Phosphatidylinositol and phosphoinositide species in mouse small intestine

Small intestine was taken from perfused 8-week-old male C57BL/6J mice, frozen and ground. Lipids were extracted with acidified chloroform–methanol, and their phosphate groups were methylated. Supercritical fluid chromatography–tandem mass spectrometry then separated phosphatidylinositol (PI) and its phosphorylated forms (PIPs), including the 3-, 4- and 5-position regioisomers. PIPs are minor membrane lipids that regulate signalling and membrane traffic, and each carries two fatty acyl chains, written here as total carbons:double bonds.

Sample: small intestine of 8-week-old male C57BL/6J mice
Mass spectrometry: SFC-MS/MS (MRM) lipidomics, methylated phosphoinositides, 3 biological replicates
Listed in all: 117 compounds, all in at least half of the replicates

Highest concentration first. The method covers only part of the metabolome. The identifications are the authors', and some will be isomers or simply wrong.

| rank | molecule | found in |
| --- | --- | --- |
| 1 | PI 38:4 | 3/3 |
| 2 | PI 36:2 | 3/3 |
| 3 | PI 38:3 | 3/3 |
| 4 | PI 38:5 | 3/3 |
| 5 | PI 40:6 | 3/3 |
| 6 | PI 38:6 | 3/3 |
| 7 | PIP2(4,5) 38:4 | 3/3 |
| 8 | PIP 38:4 | 3/3 |
| 9 | PI 34:1 | 3/3 |
| 10 | PIP2(4,5) 36:2 | 3/3 |
| 11 | PI 40:5 | 3/3 |
| 12 | PIP 36:2 | 3/3 |
| 13 | PIP2(4,5) 38:3 | 3/3 |
| 14 | PIP2(4,5) 34:2 | 3/3 |
| 15 | PI 32:1 | 2/3 |
| 16 | PIP2(4,5) 36:4 | 3/3 |
| 17 | PI 40:4 | 3/3 |
| 18 | PIP 38:3 | 3/3 |
| 19 | PIP 34:2 | 3/3 |
| 20 | PI 36:1 | 2/3 |
| 21 | PIP2(4,5) 36:3 | 3/3 |
| 22 | PI 40:3 | 2/3 |
| 23 | PIP2(3,5) 38:4 | 3/3 |
| 24 | PIP2(4,5) 36:1 | 3/3 |
| 25 | PIP 36:4 | 3/3 |
| 26 | PIP2(3,5) 36:2 | 3/3 |
| 27 | PI 36:5 | 2/3 |
| 28 | PIP2(3,4) 38:4 | 3/3 |
| 29 | PIP2(4,5) 38:5 | 3/3 |
| 30 | PIP2(4,5) 34:1 | 3/3 |
| 31 | PIP 36:1 | 3/3 |
| 32 | PIP 34:1 | 3/3 |
| 33 | PIP2(4,5) 40:6 | 3/3 |
| 34 | PIP 36:3 | 3/3 |
| 35 | PIP 38:5 | 3/3 |
| 36 | PIP2 36:2 | 3/3 |
| 37 | PI 36:0 | 3/3 |
| 38 | PIP 40:6 | 3/3 |
| 39 | PIP2(3,5) 34:2 | 3/3 |
| 40 | PIP2(4,5) 38:6 | 3/3 |
| 41 | PIP2(3,4) 38:3 | 3/3 |
| 42 | PIP2(3,5) 36:4 | 3/3 |
| 43 | PIP2 34:2 | 3/3 |
| 44 | PIP 40:5 | 3/3 |
| 45 | PIP 38:6 | 3/3 |
| 46 | PIP2(4,5) 38:2 | 3/3 |
| 47 | PIP2(4,5) 40:5 | 3/3 |
| 48 | PIP 38:2 | 3/3 |
| 49 | PIP2(3,5) 38:3 | 3/3 |
| 50 | PIP 34:0 | 3/3 |
| 51 | PIP 40:4 | 3/3 |
| 52 | PIP 36:5 | 3/3 |
| 53 | PIP2(4,5) 36:5 | 3/3 |
| 54 | PIP2(3,4) 36:4 | 3/3 |
| 55 | PIP 36:0 | 3/3 |
| 56 | PIP2(3,5) 36:1 | 3/3 |
| 57 | PIP2(3,5) 36:3 | 3/3 |
| 58 | PIP 32:1 | 3/3 |
| 59 | PIP2(4,5) 40:4 | 3/3 |
| 60 | PIP2 34:1 | 3/3 |
| 61 | PIP 40:7 | 3/3 |
| 62 | PIP2(3,5) 34:1 | 3/3 |
| 63 | PIP2 36:1 | 3/3 |
| 64 | PIP 40:3 | 3/3 |
| 65 | PIP2(3,5) 40:6 | 3/3 |
| 66 | PIP 36:6 | 3/3 |
| 67 | PIP 32:2 | 3/3 |
| 68 | PIP2(3,4) 40:6 | 3/3 |
| 69 | PIP2(3,5) 38:5 | 3/3 |
| 70 | PIP2(3,4) 38:5 | 3/3 |
| 71 | PIP2(4,5) 32:1 | 3/3 |
| 72 | PIP2(3,4) 36:3 | 3/3 |
| 73 | PIP2(3,5) 40:5 | 3/3 |
| 74 | PIP2(3,5) 38:6 | 3/3 |
| 75 | PIP2(3,4) 38:6 | 3/3 |
| 76 | PIP2(3,4) 40:5 | 3/3 |
| 77 | PIP2(3,5) 38:2 | 3/3 |
| 78 | PIP2(4,5) 40:3 | 3/3 |
| 79 | PIP2(3,5) 36:5 | 3/3 |
| 80 | PIP3 38:4 | 3/3 |
| 81 | PIP2(3,4) 38:2 | 3/3 |
| 82 | PIP2(3,5) 40:4 | 3/3 |
| 83 | PIP2(3,4) 40:4 | 3/3 |
| 84 | PIP2 36:0 | 3/3 |
| 85 | PIP2(3,4) 36:5 | 3/3 |
| 86 | PIP3 36:4 | 3/3 |
| 87 | PIP2(4,5) 32:2 | 3/3 |
| 88 | PIP3 36:3 | 3/3 |
| 89 | PIP2(3,5) 32:1 | 3/3 |
| 90 | PIP2(3,4) 40:7 | 3/3 |
| 91 | PIP2 32:1 | 3/3 |
| 92 | PIP3 34:2 | 3/3 |
| 93 | PIP3 38:3 | 3/3 |
| 94 | PIP2(3,5) 40:3 | 3/3 |
| 95 | PIP3 38:5 | 3/3 |
| 96 | PIP2(3,5) 40:7 | 3/3 |
| 97 | PIP2(4,5) 36:6 | 3/3 |
| 98 | PIP2(3,5) 32:2 | 3/3 |
| 99 | PIP2(3,4) 36:6 | 3/3 |
| 100 | PIP3 36:5 | 3/3 |
| 101 | PIP3 40:6 | 3/3 |
| 102 | PIP3 36:2 | 2/3 |
| 103 | PIP2 32:2 | 3/3 |
| 104 | PIP3 36:1 | 3/3 |
| 105 | PIP2(3,4) 40:3 | 3/3 |
| 106 | PIP3 40:4 | 3/3 |
| 107 | PIP3 34:1 | 3/3 |
| 108 | PIP3 40:5 | 2/3 |
| 109 | PIP3 38:6 | 3/3 |
| 110 | PIP3 32:0 | 3/3 |
| 111 | PIP3 32:1 | 3/3 |
| 112 | PIP3 40:7 | 3/3 |
| 113 | PIP3 38:2 | 3/3 |
| 114 | PIP3 32:2 | 3/3 |
| 115 | PIP3 36:0 | 3/3 |
| 116 | PIP3 40:3 | 3/3 |
| 117 | PIP2(3,5) 36:6 | 2/3 |

PI 38:4, usually stearoyl-arachidonoyl, dominates, and PI(4,5)P2 38:4 and PIP 38:4 are the most abundant phosphorylated species. Species with 36:2 chains are prominent in this tissue, with PI 36:2 in second place.